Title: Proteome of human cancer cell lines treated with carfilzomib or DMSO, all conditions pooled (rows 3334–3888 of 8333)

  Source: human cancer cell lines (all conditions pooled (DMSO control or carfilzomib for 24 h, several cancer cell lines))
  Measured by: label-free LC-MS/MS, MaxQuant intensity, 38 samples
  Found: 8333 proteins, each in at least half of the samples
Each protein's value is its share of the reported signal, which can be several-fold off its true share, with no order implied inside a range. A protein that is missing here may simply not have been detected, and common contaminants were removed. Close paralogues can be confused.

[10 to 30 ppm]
  AAR2
  ABCB10
  ABCB6
  ABRAXAS2
  ACADS
  ACAP2
  ACP2
  ACTR10
  ADAM9
  ADD3
  ADISSP
  ADPRS
  AFF1
  AFG2A
  AFG2B
  AGFG1
  AGPAT3
  AKAP8L
  AKT2
  AMDHD2
  ANK3
  ANKRD28
  ANKZF1
  AP1S1
  AP3S1
  APOO
  APPL1
  ARAP1
  ARFGAP1
  ARFGEF3
  ARHGEF12
  ARHGEF7
  ARID2
  ARID3A
  ARL2
  ARL6IP4
  ARMC6
  ARMC8
  ARPC1A
  ARPP19
  ASCC1
  ASF1B
  ASPM
  ATG4B
  ATP2B4
  ATP6V0A2
  ATP6V1D
  ATPAF2
  ATR
  ATRIP
  AURKA
  B3GAT3
  BACC1
  BAG5
  BAIAP2
  BAK1
  BCKDHB
  BCL2L1
  BET1
  BICD2
  BPHL
  BRD8
  BUB1
  BUB1B
  C11orf68
  C8orf82
  C9orf78
  CALCOCO2
  CAMK2G
  CANT1
  CARMIL1
  CARS2
  CASK
  CASP6
  CAV2
  CBL
  CBR3
  CBX1
  CCDC134
  CCDC25
  CCDC43
  CCDC88C
  CCDC90B
  CCZ1/CCZ1B
  CD46
  CD99
  CDC20
  CDC40
  CDC45
  CDCP1
  CDK4
  CDKAL1
  CDYL
  CENPT
  CEP43
  CEPT1
  CERS6
  CFDP1
  CGN
  CHD2
  CHP1
  CHPF2
  CKAP2
  CKMT1A
  CLGN
  CLIC5
  CLIP2
  CLNS1A
  CLU
  CMBL
  CMC1
  CNOT10
  CNOT2
  COG8
  COQ5
  COQ8A
  COQ8B
  COX6A1
  COX6B1
  CPPED1
  CPSF4
  CRIP2
  CTCF
  CTH
  CTSS
  CZIB
  DAGLB
  DAPK3
  DCP1A
  DCTN4
  DDX59
  DENND10/DENND10P1
  DERA
  DHRS4
  DHX33
  DISC1
  DLGAP5
  DMAP1
  DNAJB2
  DNMBP
  DOCK1
  DOCK5
  DOHH
  DOP1B
  DPY19L1
  DUS3L
  DYM
  DYNC2H1
  ECE2
  EDC3
  EDEM3
  EIF2AK4
  EIF2D
  ELL
  ELOA
  EMC6
  ENDOD1
  EPPK1
  ERAL1
  ERCC3
  ERCC4
  ERCC6L
  EXOC1
  EXOC3
  EXOC6
  EXOSC1
  FAM114A2
  FAM136A
  FAM210A
  FAM83B
  FARS2
  FASTKD1
  FBXO3
  FBXO7
  FBXW9
  FCF1
  FERMT2
  FHIP2A
  FIBP
  FNDC3A
  FNTA
  FOXRED1
  FRG1
  FUCA2
  FUNDC2
  GABPA
  GALK2
  GALNT12
  GFM2
  GGA1
  GGCX
  GINS2
  GLRX
  GOLGA5
  GOSR1
  GPAT4
  GPATCH8
  GPC1
  GPX4
  GPX8
  GSK3A
  GTF2E2
  GTF2H4
  GTF3C5
  HAGHL
  HDAC6
  HDAC7
  HDDC2
  HDHD3
  HEBP2
  HECTD3
  HEXIM1
  HMG20A
  HMGA2
  HMGN1
  HMMR
  HOOK1
  HPF1
  HPS6
  HSD17B7
  HSDL1
  HSPG2
  HYPK
  ICAM3
  IER3IP1
  IFIT2
  IGBP1
  IGSF3
  INTS14
  INTS6
  IRF2BPL
  ISCU
  ISG20L2
  ITGA5
  ITGB4
  ITGB6
  ITSN2
  JAGN1
  JPT2
  KATNAL2
  KCMF1
  KCTD12
  KIAA1143
  KIF1A
  KIF20A
  KIF3A
  KIFC3
  KLC2
  KLHDC4
  KNL1
  KTI12
  LAMC1
  LAMTOR1
  LDAH
  LDLR
  LDLRAP1
  LENG8
  LGALS3BP
  LGALS8
  LLGL1
  LLGL2
  LMO7
  LPCAT4
  LRP1
  LRRC8A
  LRRFIP2
  LSM1
  LYRM4
  LZTFL1
  MAIP1
  MAN1A1
  MAP2
  MAP3K20
  MAPK13
  MCAT
  MED16
  MED17
  MED24
  MED29
  MEF2D
  METTL13
  METTL16
  MGA
  MICAL1
  MICOS13
  MINPP1
  MKS1
  MMGT1
  MOB3A
  MORF4L1
  MPV17
  MPZL1
  MRM3
  MRPL20
  MRPL32
  MRPL42
  MRPL58
  MRPS17
  MRS2
  MSMO1
  MT-CO1
  MTA1
  MTIF2
  MTO1
  MTRES1
  MYEF2
  NAA35
  NAGA
  NAGLU
  NCOR1
  NDUFA11
  NDUFA2
  NDUFA3
  NDUFB6
  NDUFS5
  NDUFV2
  NECAP1
  NEDD4L
  NELFE
  NFATC2IP
  NFIC
  NMI
  NMRAL1
  NOL3
  NOL8
  NPC1
  NPTN
  NR2F2
  NRM
  NT5C
  NUBP2
  NUCKS1
  NUDT1
  NUDT16L1
  NUDT8
  NUDT9
  NUF2
  NUMB
  NUP35
  NUP43
  NUSAP1
  NXN
  OSBPL11
  OSBPL9
  OVCA2
  OXR1
  OXSM
  P4HA2
  PALD1
  PALM2AKAP2
  PAPSS2
  PCBD1
  PCCB
  PCLAF
  PCYT1A
  PDK1
  PEX3
  PFDN1
  PFKFB2
  PHKG2
  PIP5K1A
  PITPNM1
  PKN1
  PLA2G4A
  PLEKHA2
  PLPP2
  POFUT2
  POGLUT3
  POLA2
  POLE
  POLR2C
  POP7
  PPIC
  PPIL3
  PPM1A
  PPP1R18
  PPP1R9B
  PPP4R1
  PPP6R2
  PRAF2
  PRCC
  PRCP
  PRKACA
  PRNP
  PRPSAP1
  PSMB10
  PTK7
  PTPN14
  PTPRF
  PTRHD1
  QKI
  QTRT1
  RAB11FIP1
  RAB12
  RAB27A
  RAB32
  RAB4A
  RAF1
  RAI14
  RALGAPB
  RAMAC
  RARS2
  RBFOX2
  RBM47
  RCC1L
  RCOR1
  RDH13
  REEP4
  REPIN1
  REXO4
  RGS10
  RINT1
  RMC1
  RNF113A
  RNF170
  RP2
  RPAP1
  RPIA
  RPL3L
  RPP40
  RPTOR
  RPUSD3
  RRM2B
  RRN3
  RRP15
  RRP7A
  RUFY1
  RUSF1
  SAMD1
  SCARB1
  SCO2
  SCRN2
  SEPTIN8
  SETX
  SFSWAP
  SFXN4
  SGPP1
  SH2B2
  SHKBP1
  SHOC2
  SIRT3
  SLC12A4
  SLC12A7
  SLC25A10
  SLC27A2
  SLC30A5
  SLC30A6
  SLC35E1
  SLC35F6
  SLC39A14
  SLMAP
  SLU7
  SMARCA2
  SMARCAD1
  SMPDL3B
  SNRNP27
  SNTB2
  SNX17
  SNX8
  SORL1
  SPAG7
  SPATS2
  SPG7
  SPNS1
  SRBD1
  SRSF11
  STAMBP
  STAT2
  STAT5B
  STAT6
  STEAP3
  STK11IP
  STK39
  STX12
  STX5
  STX8
  SUDS3
  SURF1
  SYNE3
  SZRD1
  TACC3
  TAF2
  TAPBPL
  TAX1BP3
  TBC1D5
  TBC1D8B
  TCAF1
  TCF25
  TERF2
  TEX30
  TGOLN2
  THG1L
  TIMM21
  TIMM29
  TIMM9
  TJP2
  TLE3
  TMA16
  TMBIM6
  TMEM161A
  TMEM245
  TMEM263
  TMEM41A
  TMF1
  TMSB10
  TMUB1
  TOR1A
  TOR1B
  TP53RK
  TPBG
  TPD52
  TPMT
  TPRKB
  TPST1
  TRABD
  TRADD
  TRAPPC1
  TRAPPC12
  TRAPPC4
  TRAPPC5
  TRIM24
  TRIM26
  TRIM33
  TRIP10
  TRIP6
  TRUB1
  TTC9C
  TTF2
  TUT7
  TXNL4A
  UBE2H
  UBE2T
  UBR1
  UGT8
  UQCC2
  USP11
  USP3
  USP36
  USP4
  USP48
  VAV1
  VPS11
  VPS25
  WDFY1
  WDR81
  WTAP
  XPC
  YEATS4
  YIPF3
  ZC3H4
  ZFPL1
  ZMYM3
  ZMYND8
  ZNF106
  ZNF512